Arabidopsis thaliana QCR7-1 (Cytochrome b-c1 complex subunit 7-1, mitochondrial)

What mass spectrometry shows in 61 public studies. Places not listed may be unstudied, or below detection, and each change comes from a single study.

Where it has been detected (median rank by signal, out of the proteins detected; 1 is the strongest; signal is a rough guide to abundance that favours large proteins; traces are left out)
leaf trichomes; no. 20 of 940 (1 study)
cultured cells; no. 420 of 3500 (3 studies, 380 to 1100)
rosette; no. 550 of 4600 (2 studies, 470 to 640)
root; no. 620 of 5700 (6 studies, 260 to 1800)
seed; no. 1000 of 7800 (1 study)
whole plant; no. 840 of 4600 (5 studies, 290 to 1200)
leaf; no. 570 of 2100 (13 studies, middle half 420 to 740)
seedling; no. 750 of 3300 (15 studies, middle half 580 to 1200)
leaf epidermis (Arabidopsis thaliana with Fusarium graminearum); no. 950 of 3600 (1 study)
shoot; no. 1100 of 4400 (5 studies, 640 to 2000)
embryo; no. 720 of 1900 (1 study)
cell suspension culture; no. 1200 of 4800 (1 study)
leaf epidermis; no. 1200 of 3700 (1 study)
mature pollen; no. 2200 of 3700 (1 study)

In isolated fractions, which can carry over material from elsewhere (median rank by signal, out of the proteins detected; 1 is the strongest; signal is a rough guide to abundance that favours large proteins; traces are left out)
pollen, mitochondria; no. 39 of 880 (1 study)
root, plasma membrane; no. 120 of 4800 (1 study)
leaf, thylakoid membranes; no. 320 of 1100 (3 studies, 320 to 330)
leaf, membranes; no. 540 of 2600 (1 study)
leaf, cell wall; no. 560 of 2300 (1 study)
chloroplasts; no. 790 of 3700 (1 study)
shoot, thylakoids; no. 700 of 2600 (1 study)
seed, polysomes; no. 1200 of 6400 (1 study)

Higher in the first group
Arabidopsis thaliana cell suspension cultures; light-grown vs dark-grown: 1.6x (n=4)

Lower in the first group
seeds of Arabidopsis thaliana accession Cvi-0; imbibed (48 h) vs after-ripened seeds, monosomal fraction: quantified only in Cvi AR mono (n=3)
seedlings of Arabidopsis thaliana Col-0; 150 mM NaCl for 2 days vs untreated, in Col-0: 1.8x (n=3)

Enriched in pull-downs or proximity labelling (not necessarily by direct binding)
streptavidin pull-downs of biotinylated proteins from Arabidopsis thaliana seedlings; Turbo-FMT pull-down vs Turbo-YFP pull-down: quantified only in Turbo-FMT (n=3)
streptavidin pull-downs from 7-day-old Arabidopsis thaliana seedlings expressing TurboID-Venus-ROP6 vs streptavidin pull-downs from 7-day-old Arabidopsis thaliana seedlings expressing TurboID-YFP; TurboID-ROP6 pull-down vs TurboID-YFP alone, both mock-treated: 5.2x (n=3)